**VID28 GID complex subunit 5, Saccharomyces cerevisiae**

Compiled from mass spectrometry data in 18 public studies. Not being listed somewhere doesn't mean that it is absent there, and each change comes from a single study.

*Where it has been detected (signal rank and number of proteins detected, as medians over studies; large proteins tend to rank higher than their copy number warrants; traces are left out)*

• meiotic cells: no. 1700 of 2600 (1 study)
• cultured cells: no. 2100 of 3600 (8 studies, middle half 1900 to 2100)

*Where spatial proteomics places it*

• cytosol: yeast cells

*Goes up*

• tunicamycin (4 h) vs untreated [wild-type Saccharomyces cerevisiae cells grown in SCD medium]: quantified only in WT tunicamycin 4 h (n=4)
• tunicamycin (4 h) vs untreated, in rpn4 deletion cells [wild-type Saccharomyces cerevisiae cells grown in SCD medium]: 10-fold (n=4)
• Zeocin vs untreated, in wild-type cells [chromatin fraction of alpha-factor G1-arrested Saccharomyces cerevisiae cells]: 1.3-fold (n=3)
• ethanol vs glucose as carbon source, wild type [Saccharomyces cerevisiae cells]: 1.6-fold (n=4)

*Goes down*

• 2 h recovery vs YPE growth, wild type [Saccharomyces cerevisiae cells]: 1.6-fold (n=3)
• atg13 deletion vs wild type, both under nitrogen starvation [Saccharomyces cerevisiae W303-derived yeast cells]: 1.7-fold (n=3)

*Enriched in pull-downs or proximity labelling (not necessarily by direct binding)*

• HA-PUB1 WT pull-down vs background control pull-down [anti-HA pull-downs from Saccharomyces cerevisiae cell lysates]: 5-fold (n=5)
• HA-PUB1 mutant N pull-down vs background control pull-down [anti-HA pull-downs from Saccharomyces cerevisiae cell lysates]: 2.7-fold (n=5)
• HA-Gid11 pull-down vs untagged control, cells grown on ethanol [anti-HA pull-downs from Saccharomyces cerevisiae cells grown on ethanol]: quantified only in HA-Gid11 (n=4)
• HA-Gid1 pull-down vs untagged control, cells grown on glucose [anti-HA pull-downs from Saccharomyces cerevisiae cells grown on glucose]: quantified only in Gid1 glucose (n=4)
• HA-Gid7 pull-down vs untagged control, cells grown on glucose [anti-HA pull-downs from Saccharomyces cerevisiae cells grown on glucose]: quantified only in Gid7 glucose (n=4)
• HA-Gid1 pull-down vs untagged control, cells grown on ethanol [anti-HA pull-downs from Saccharomyces cerevisiae cells grown on ethanol]: quantified only in Gid1 ethanol (n=4)
• HA-Gid7 pull-down vs untagged control, cells grown on ethanol [anti-HA pull-downs from Saccharomyces cerevisiae cells grown on ethanol]: quantified only in Gid7 ethanol (n=4)

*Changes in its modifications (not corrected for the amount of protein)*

• S222 phosphorylation (P40547): 8 days of starvation vs exponential growth, both untreated [Saccharomyces cerevisiae cells grown in SD medium]: 7.5-fold higher (n=3)
• S226 phosphorylation (P40547): rapamycin for 1 h vs untreated, in npr1 deletion cells [Saccharomyces cerevisiae cells grown in synthetic dextrose complete medium]: 1.6-fold higher (n=3)
• S226 phosphorylation (P40547): 8 days of starvation vs exponential growth, both untreated [Saccharomyces cerevisiae cells grown in SD medium]: 8.6-fold higher (n=3)
• S6 phosphorylation (P40547): nitrogen starvation vs exponential growth, wild type [Saccharomyces cerevisiae wild-type cells grown in synthetic dextrose complete medium]: 2.2-fold lower (n=6)